## Mus musculus Chrna4, Neuronal acetylcholine receptor subunit alpha-4

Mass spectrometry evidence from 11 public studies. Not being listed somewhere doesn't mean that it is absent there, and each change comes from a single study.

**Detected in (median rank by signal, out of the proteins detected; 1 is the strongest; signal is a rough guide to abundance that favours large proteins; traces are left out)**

• retina  rank 3300 of 7700 (1 study)
• thalamus  rank 4000 of 8800 (1 study)
• kidney  rank 4400 of 8100 (2 studies, 3300 to 5600)
• striatum  rank 5400 of 8800 (1 study)
• cerebral cortex  rank 5600 of 8600 (1 study)
• brain  rank 5700 of 9100 (2 studies, 4800 to 6700)

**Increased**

• anti-CD40 + IL-4 (40 h) vs naive — B cells purified from lymph nodes of adult C57BL/6 mice — quantified only in CD40 + IL-4 (n=3)
• anti-IgM + anti-CD40 + IL-4 (40 h) vs naive — B cells purified from lymph nodes of adult C57BL/6 mice — quantified only in IgM + CD40 + IL-4 (n=3)
• anti-IgM + IL-4 (40 h) vs naive — B cells purified from lymph nodes of adult C57BL/6 mice — quantified only in IgM + IL-4 (n=3)

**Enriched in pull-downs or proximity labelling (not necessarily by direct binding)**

• PSD95-TurboID in stratum oriens vs control TurboID — biotinylated proteins captured from hippocampal CA1 of mice — 3.6x (n=4)
• PSD95-TurboID in stratum radiatum vs control TurboID — biotinylated proteins captured from hippocampal CA1 of mice — 3.5x (n=4)
• PSD95 intrabody-TurboID vs control TurboID — biotinylated proteins captured from hippocampal CA1 pyramidal neurons of mice — 2.7x (n=4)

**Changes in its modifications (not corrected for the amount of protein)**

• S427 phosphorylation (O70174): TrkC D240A;D242A knock-in vs wild type — cortex of 4-6 week-old mice — 1.5x lower (n=4)